**INO80 (Chromatin-remodeling ATPase INO80) in Saccharomyces cerevisiae [P53115]**

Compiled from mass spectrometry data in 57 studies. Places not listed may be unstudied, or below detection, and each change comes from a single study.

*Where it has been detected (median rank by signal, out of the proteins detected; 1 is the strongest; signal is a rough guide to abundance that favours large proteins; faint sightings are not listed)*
• cultured cells	no. 1600 of 3700 (47 studies, middle half 1400 to 2100)

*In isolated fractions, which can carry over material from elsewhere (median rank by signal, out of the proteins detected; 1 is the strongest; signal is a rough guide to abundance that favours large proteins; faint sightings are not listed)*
• cultured cells, chromatin	no. 58 of 4300 (2 studies, 25 to 92)
• cultured cells, ER membranes, Rtn1 immunoisolation	no. 490 of 2300 (1 study)
• cultured cells, ER membranes, Elo3 immunoisolation	no. 570 of 2100 (1 study)
• cultured cells, nucleus	no. 780 of 3400 (2 studies, 660 to 910)
• cultured cells, carbonate-washed membranes	no. 840 of 2900 (1 study)

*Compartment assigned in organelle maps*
• nucleus	yeast cells

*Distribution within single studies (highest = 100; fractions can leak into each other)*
• fractions of cultured cells: 50 kDa filter retentate 100, 100 kDa filter retentate 22, 30 kDa filter retentate 8

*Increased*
• tunicamycin (4 h) vs untreated — wild-type Saccharomyces cerevisiae cells grown in SCD medium — 1.6-fold (n=4)
• 37 °C for 60 min vs 25 °C, Hsf1-depleted Msn2/4-deleted cells — Saccharomyces cerevisiae cells — 2.2-fold (n=3)
• Hsf1 depletion with Msn2/Msn4 deletion vs wild type, at 37 °C for 60 min — Saccharomyces cerevisiae cells — 3.6-fold (n=3)

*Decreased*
• Zeocin vs untreated, in wild-type cells — chromatin fraction of alpha-factor G1-arrested Saccharomyces cerevisiae cells — 2.9-fold (n=3)
• 42 °C for 30 min vs 25 °C, Hsf1-depleted Msn2/4-deleted cells — Saccharomyces cerevisiae anchor-away strain cells — 1.8-fold (n=3)

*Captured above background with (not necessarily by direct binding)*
• telomeric DNA bait vs control DNA bait pull-down — pull-downs with DNA baits from soluble protein extracts of wild-type Saccharomyces cerevisiae cells — 2.7-fold (n=4)
• Taf2-Flag pull-down vs untagged strain — anti-FLAG pull-downs from Saccharomyces cerevisiae cells — 5.5-fold (n=3)

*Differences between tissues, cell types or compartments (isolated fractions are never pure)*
• Elo3-isolated ER membranes vs whole cell lysate — Saccharomyces cerevisiae cells expressing Elo3 bait grown in SCD complete medium — 1.5-fold higher (n=3)
• Rtn1-isolated ER membranes vs whole cell lysate — Saccharomyces cerevisiae cells expressing Rtn1 bait grown in SCD complete medium — 1.4-fold higher (n=3)

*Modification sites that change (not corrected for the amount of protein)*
• S1473 phosphorylation (P53115): rapamycin for 1 h vs untreated, in npr1 deletion cells — Saccharomyces cerevisiae cells grown in synthetic dextrose complete medium — 1.7-fold higher (n=3)
• S1473 phosphorylation (P53115): nitrogen starvation vs exponential growth, wild type — Saccharomyces cerevisiae wild-type cells grown in synthetic dextrose complete medium — 1.6-fold higher (n=6)
• S1475 phosphorylation (P53115): nitrogen starvation vs exponential growth, wild type — Saccharomyces cerevisiae wild-type cells grown in synthetic dextrose complete medium — 2.2-fold higher (n=6)
• S1477 phosphorylation (P53115): nitrogen starvation vs exponential growth, wild type — Saccharomyces cerevisiae wild-type cells grown in synthetic dextrose complete medium — 1.7-fold higher (n=6)
• S420 phosphorylation (P53115): 8 days of starvation vs exponential growth, both untreated — Saccharomyces cerevisiae cells grown in SD medium — quantified only in day 8 untreated (n=3)
• S420 phosphorylation (P53115): starvation vs exponential growth — Saccharomyces cerevisiae BY4741 cells — 4-fold higher (n=2)
• S616 phosphorylation (P53115): nitrogen starvation vs exponential growth, wild type — Saccharomyces cerevisiae wild-type cells grown in synthetic dextrose complete medium — 1.6-fold lower (n=6)